PMA-induced protein changes in human K562 cells with the SNORD98 snoRNA gene inactivated (1 to 202 of 607)

Cells of the K562 leukemia line in which the SNORD98 snoRNA gene had been inactivated were compared with and without PMA treatment. PMA is a phorbol ester that activates protein kinase C; in K562 it halts proliferation and induces megakaryocyte-like features. This knockout was one of two control lines for a study of SNORD91A.

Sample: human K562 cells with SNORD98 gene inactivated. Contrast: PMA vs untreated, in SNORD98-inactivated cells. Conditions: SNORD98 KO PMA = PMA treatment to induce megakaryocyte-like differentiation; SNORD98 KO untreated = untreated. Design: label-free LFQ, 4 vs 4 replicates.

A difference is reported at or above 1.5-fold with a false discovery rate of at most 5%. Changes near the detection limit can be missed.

Of 3999 proteins tested, 344 were higher and 263 lower in “SNORD98 KO PMA” than in “SNORD98 KO untreated”.

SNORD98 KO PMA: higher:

| gene | description | factor |
| --- | --- | --- |
| ARG2 | Arginase-2, mitochondrial | 50x |
| CD44 | CD44 antigen | 21x |
| SPTAN1 | Spectrin alpha chain, non-erythrocytic 1 | 12x |
| NIPSNAP3A | Protein NipSnap homolog 3A | 6.1x |
| ACSM3 | Acyl-coenzyme A synthetase ACSM3, mitochondrial | 4.9x |
| ALDH1L2 | Mitochondrial 10-formyltetrahydrofolate dehydrogenase | 4.5x |
| KRT19 | Keratin, type I cytoskeletal 19 | 4.4x |
| KRT8 | Keratin, type II cytoskeletal 8 | 4.3x |
| ARHGAP25 | Rho GTPase-activating protein 25 | 4.1x |
| VIM | Vimentin | 4x |
| KRT18 | Keratin, type I cytoskeletal 18 | 3.8x |
| HMGN4 | High mobility group nucleosome-binding domain-containing protein 4 | 3.8x |
| ANXA4 | Annexin A4 | 3.8x |
| EXOC3L2 | Exocyst complex component 3-like protein 2 | 3.8x |
| PRKCA | Protein kinase C alpha type | 3.7x |
| NOSTRIN | Nostrin | 3.6x |
| ARAP3 | Arf-GAP with Rho-GAP domain, ANK repeat and PH domain-containing protein 3 | 3.3x |
| SLC2A3/SLC2A14 | Solute carrier family 2, facilitated glucose transporter member 3 | 3.3x |
| GSN | Gelsolin | 3.2x |
| SERPINB9 | Serpin B9 | 3.2x |
| MIPEP | Mitochondrial intermediate peptidase | 3.1x |
| NES | Nestin | 3.1x |
| ENO2 | Gamma-enolase | 3.1x |
| CHD2 | Chromodomain-helicase-DNA-binding protein 2 | 3x |
| MICAL2 | [F-actin]-monooxygenase MICAL2 | 2.9x |
| UQCRQ | Cytochrome b-c1 complex subunit 8 | 2.9x |
| SH3BGRL3 | SH3 domain-binding glutamic acid-rich-like protein 3 | 2.9x |
| SEPTIN5 | Septin-5 | 2.9x |
| MECP2 | Methyl-CpG-binding protein 2 | 2.9x |
| SLC39A7 | Zinc transporter SLC39A7 | 2.9x |
| FADS3 | Fatty acid desaturase 3 | 2.8x |
| FAM210A | Protein FAM210A | 2.8x |
| TPP1 | Tripeptidyl-peptidase 1 | 2.8x |
| CAPG | Macrophage-capping protein | 2.8x |
| CTSL | Procathepsin L | 2.8x |
| PDK1 | [Pyruvate dehydrogenase (acetyl-transferring)] kinase isozyme 1, mitochondrial | 2.7x |
| TNFAIP8 | Tumor necrosis factor alpha-induced protein 8 | 2.7x |
| CCNY | Cyclin-Y | 2.7x |
| ATP5IF1 | ATPase inhibitor, mitochondrial | 2.7x |
| PFKFB2 | 6-phosphofructo-2-kinase/fructose-2,6-bisphosphatase 2 | 2.6x |
| TJP2 | Tight junction protein 2 | 2.6x |
| ACAD10 | Acyl-CoA dehydrogenase family member 10 | 2.6x |
| ASPH | Aspartyl/asparaginyl beta-hydroxylase | 2.6x |
| DDAH2 | Putative hydrolase DDAH2 | 2.6x |
| CTSB | Cathepsin B | 2.6x |
| M0QYT0 | RRM domain-containing protein | 2.4x |
| RNASET2 | Ribonuclease T2 | 2.4x |
| PDLIM4 | PDZ and LIM domain protein 4 | 2.4x |
| RHOC | Rho-related GTP-binding protein RhoC | 2.4x |
| ACADVL | Very long-chain specific acyl-CoA dehydrogenase, mitochondrial | 2.4x |
| CPOX | Oxygen-dependent coproporphyrinogen-III oxidase, mitochondrial | 2.4x |
| PI4K2A | Phosphatidylinositol 4-kinase type 2-alpha | 2.3x |
| ENDOD1 | Endonuclease domain-containing 1 protein | 2.3x |
| INPPL1 | Phosphatidylinositol 3,4,5-trisphosphate 5-phosphatase 2 | 2.3x |
| HPCAL1/HPCA | Hippocalcin-like protein 1 | 2.3x |
| HMGN2/HMGN3 | Non-histone chromosomal protein HMG-17 | 2.3x |
| ACAA2 | 3-ketoacyl-CoA thiolase, mitochondrial | 2.3x |
| SDSL | Serine dehydratase-like | 2.3x |
| LMNA | Prelamin-A/C | 2.3x |
| MBOAT7 | Membrane-bound acylglycerophosphatidylinositol O-acyltransferase MBOAT7 | 2.3x |
| ALDH6A1 | Methylmalonate-semialdehyde/malonate-semialdehyde dehydrogenase [acylating], mitochondrial | 2.3x |
| ANXA3 | Annexin A3 | 2.3x |
| ACSL1 | Long-chain-fatty-acid--CoA ligase 1 | 2.3x |
| PXN | Paxillin | 2.2x |
| IDH2 | Isocitrate dehydrogenase [NADP], mitochondrial | 2.2x |
| PROS1 | Vitamin K-dependent protein S | 2.2x |
| SLC2A1 | Solute carrier family 2, facilitated glucose transporter member 1 | 2.2x |
| ALDOC | Fructose-bisphosphate aldolase C | 2.2x |
| LGALS1 | Galectin-1 | 2.2x |
| NARF | Nuclear prelamin A recognition factor | 2.1x |
| SPATS2L | SPATS2-like protein | 2.1x |
| SEC24D | Protein transport protein Sec24D | 2.1x |
| GPD2 | Glycerol-3-phosphate dehydrogenase, mitochondrial | 2.1x |
| SPNS1 | Protein spinster homolog 1 | 2.1x |
| HMGCL | Hydroxymethylglutaryl-CoA lyase, mitochondrial | 2.1x |
| KLC4 | Kinesin light chain 4 | 2.1x |
| IDH3G | Isocitrate dehydrogenase [NAD] subunit gamma, mitochondrial | 2.1x |
| RFK | Riboflavin kinase | 2.1x |

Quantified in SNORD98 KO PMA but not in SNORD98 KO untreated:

| symbol | protein | replicates detected |
| --- | --- | --- |
| TIMP1 | Metalloproteinase inhibitor 1 | 4/4 |
| INPP1 | Inositol polyphosphate 1-phosphatase | 4/4 |
| GLRX5 | Glutaredoxin-related protein 5, mitochondrial | 4/4 |
| LRRC4B | Leucine-rich repeat-containing protein 4B | 4/4 |
| PTGS1 | Prostaglandin G/H synthase 1 | 4/4 |
| BAX | Apoptosis regulator BAX | 4/4 |
| P4HA2 | Prolyl 4-hydroxylase subunit alpha-2 | 4/4 |
| CRAT | Carnitine O-acetyltransferase | 4/4 |
| TMEM201 | Transmembrane protein 201 | 4/4 |
| VWA5A | von Willebrand factor A domain-containing protein 5A | 4/4 |
| TANGO2 | Transport and Golgi organization protein 2 homolog | 4/4 |
| AKAP12 | A-kinase anchor protein 12 | 4/4 |
| SARG | Specifically androgen-regulated gene protein | 4/4 |
| ZMIZ1 | Zinc finger MIZ domain-containing protein 1 | 4/4 |
| GSDME | Gasdermin-E | 4/4 |
| KIAA0513 | Uncharacterized protein KIAA0513 | 4/4 |
| PRKAR1B | cAMP-dependent protein kinase type I-beta regulatory subunit | 4/4 |
| COQ5 | 2-methoxy-6-polyprenyl-1,4-benzoquinol methylase, mitochondrial | 4/4 |
| PSTPIP2 | Proline-serine-threonine phosphatase-interacting protein 2 | 4/4 |
| COL15A1 | Collagen alpha-1(XV) chain | 4/4 |
| ITGB1BP2 | Integrin beta-1-binding protein 2 | 4/4 |
| SUOX | Sulfite oxidase, mitochondrial | 4/4 |
| PCCA | Propionyl-CoA carboxylase alpha chain, mitochondrial | 4/4 |
| BHLHE40 | Class E basic helix-loop-helix protein 40 | 4/4 |
| ITGA2B | Integrin alpha-IIb | 4/4 |
| PLCL1 | Inactive phospholipase C-like protein 1 | 4/4 |
| GBA1 | Lysosomal acid glucosylceramidase | 4/4 |
| RCN3 | Reticulocalbin-3 | 4/4 |
| SH3BGR | SH3 domain-binding glutamic acid-rich protein | 4/4 |

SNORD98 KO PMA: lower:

| gene name | protein | factor |
| --- | --- | --- |
| TACC3 | Transforming acidic coiled-coil-containing protein 3 | 9.7x |
| GLUL | Glutamine synthetase | 7.1x |
| KIF11 | Kinesin-like protein KIF11 | 4x |
| PLK1 | Serine/threonine-protein kinase PLK1 | 3.9x |
| SPTB | Spectrin beta chain, erythrocytic | 3.5x |
| PBK | Lymphokine-activated killer T-cell-originated protein kinase | 3.2x |
| KPNA2 | Importin subunit alpha-1 | 3x |
| TTK | Dual specificity protein kinase TTK | 2.9x |
| NOB1 | RNA-binding protein NOB1 | 2.9x |
| FANCI | Fanconi anemia group I protein | 2.7x |
| RIOK2 | Serine/threonine-protein kinase RIO2 | 2.7x |
| MOCS2 | Molybdopterin synthase catalytic subunit | 2.6x |
| POLE | DNA polymerase epsilon catalytic subunit A | 2.6x |
| LTV1 | Protein LTV1 homolog | 2.6x |
| CA1 | Carbonic anhydrase 1 | 2.6x |
| KIF21A | Kinesin-like protein KIF21A | 2.6x |
| RACGAP1 | Rac GTPase-activating protein 1 | 2.6x |
| SPTA1 | Spectrin alpha chain, erythrocytic 1 | 2.5x |
| ZWILCH | Protein zwilch homolog | 2.5x |
| NCAPD3 | Condensin-2 complex subunit D3 | 2.5x |
| PKLR | Pyruvate kinase PKLR | 2.5x |
| SPAG5 | Sperm-associated antigen 5 | 2.4x |
| MKI67 | Proliferation marker protein Ki-67 | 2.4x |
| MLLT11 | Protein AF1q | 2.4x |
| SLC38A5 | Sodium-coupled neutral amino acid transporter 5 | 2.3x |
| PNO1 | RNA-binding protein PNO1 | 2.3x |
| RIF1 | Telomere-associated protein RIF1 | 2.3x |
| SOAT1 | Sterol O-acyltransferase 1 | 2.3x |
| HMGCS1 | Hydroxymethylglutaryl-CoA synthase, cytoplasmic | 2.3x |
| AGPS | Alkyldihydroxyacetonephosphate synthase, peroxisomal | 2.3x |
| KEAP1 | Kelch-like ECH-associated protein 1 | 2.3x |
| GEMIN5 | Gem-associated protein 5 | 2.2x |
| MAP1LC3B/MAP1LC3B2/MAP1LC3A | Microtubule-associated protein 1 light chain 3 beta | 2.2x |
| CDC45 | Cell division control protein 45 homolog | 2.2x |
| KNTC1 | Kinetochore-associated protein 1 | 2.2x |
| DHCR24 | Delta(24)-sterol reductase | 2.2x |
| TYMS | Thymidylate synthase | 2.2x |
| BUB1B | Mitotic checkpoint serine/threonine-protein kinase BUB1 beta | 2.2x |
| BYSL | Bystin | 2.1x |
| KIF4A | Chromosome-associated kinesin KIF4A | 2.1x |
| RIOK1 | Serine/threonine-protein kinase RIO1 | 2.1x |
| TFRC | Transferrin receptor protein 1 | 2.1x |
| AURKA | Aurora kinase A | 2.1x |
| PPP2R1B | Serine/threonine-protein phosphatase 2A 65 kDa regulatory subunit A beta isoform | 2.1x |
| ACACA | Acetyl-CoA carboxylase 1 | 2.1x |
| KIF2C | Kinesin-like protein KIF2C | 2x |
| UAP1 | UDP-N-acetylhexosamine pyrophosphorylase | 2x |
| RRM1 | Ribonucleoside-diphosphate reductase large subunit | 2x |
| CSDE1 | Cold shock domain-containing protein E1 | 2x |
| SIRT1 | NAD-dependent protein deacetylase sirtuin-1 | 2x |
| FANCD2 | Fanconi anemia group D2 protein | 2x |
| SMARCAD1 | SWI/SNF-related matrix-associated actin-dependent regulator of chromatin subfamily A containing DEAD/H box 1 | 2x |
| KIF23 | Kinesin-like protein KIF23 | 2x |
| DNMT1 | DNA (cytosine-5)-methyltransferase 1 | 2x |
| GEMIN4 | Gem-associated protein 4 | 2x |
| SKA3 | Spindle and kinetochore-associated protein 3 | 2x |
| TOP2A | DNA topoisomerase 2-alpha | 2x |
| DLGAP5 | Disks large-associated protein 5 | 2x |
| FDFT1 | Squalene synthase | 2x |
| NDC80 | Kinetochore protein NDC80 homolog | 2x |
| CDK1 | Cyclin-dependent kinase 1 | 2x |
| TK1 | Thymidine kinase, cytosolic | 2x |
| FASN | Fatty acid synthase | 2x |
| CCNB1 | G2/mitotic-specific cyclin-B1 | 2x |
| PEX14 | Peroxisomal membrane protein PEX14 | 2x |
| CLUH | Clustered mitochondria protein homolog | 2x |
| THADA | tRNA (32-2'-O)-methyltransferase regulator THADA | 2x |
| PRIM1 | DNA primase small subunit | 2x |
| NCAPG | Condensin complex subunit 3 | 1.9x |
| PDCD2L | Programmed cell death protein 2-like | 1.9x |
| CHAF1B | Chromatin assembly factor 1 subunit B | 1.9x |
| CHML | Rab proteins geranylgeranyltransferase component A 2 | 1.9x |
| PSME3 | Proteasome activator complex subunit 3 | 1.9x |
| UMPS | Uridine 5'-monophosphate synthase | 1.9x |
| EEF2K | Eukaryotic elongation factor 2 kinase | 1.9x |
| ADSS2 | Adenylosuccinate synthetase isozyme 2 | 1.9x |
| CDC123 | Translation initiation factor eIF2 assembly protein | 1.9x |

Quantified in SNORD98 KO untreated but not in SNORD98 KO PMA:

| gene | name | replicates detected |
| --- | --- | --- |
| ALG5 | Dolichyl-phosphate beta-glucosyltransferase | 4/4 |
| CENPU | Centromere protein U | 4/4 |
| WDR62 | WD repeat-containing protein 62 | 4/4 |
| KIF15 | Kinesin-like protein KIF15 | 4/4 |
| FAR1 | Fatty acyl-CoA reductase 1 | 4/4 |
| ANLN | Anillin | 4/4 |
| INPP5B | Type II inositol 1,4,5-trisphosphate 5-phosphatase | 4/4 |
| CDCA5 | Sororin | 4/4 |
| RAD18 | E3 ubiquitin-protein ligase RAD18 | 4/4 |
| SLC25A17 | Peroxisomal membrane protein PMP34 | 4/4 |
| PRKCQ | Protein kinase C theta type | 4/4 |
| PUS7L | Pseudouridylate synthase PUS7L | 4/4 |
| TONSL | Tonsoku-like protein | 4/4 |
| TTI2 | TELO2-interacting protein 2 | 4/4 |
| DSG2 | Desmoglein-2 | 4/4 |
| WDR45 | WD repeat domain phosphoinositide-interacting protein 4 | 4/4 |
| CDCA2 | Cell division cycle-associated protein 2 | 4/4 |
| TOPBP1 | DNA topoisomerase 2-binding protein 1 | 4/4 |

Arginase-2 and CD44 rose most strongly. Metalloproteinase inhibitor 1 and prostaglandin G/H synthase 1, an enzyme typical of megakaryocytes and platelets, were detected only after PMA. Kinetochore, spindle and DNA replication proteins (PLK1, TTK, KIF11, POLE, MKI67) fell, together with erythroid spectrins, PKLR and carbonic anhydrase 1.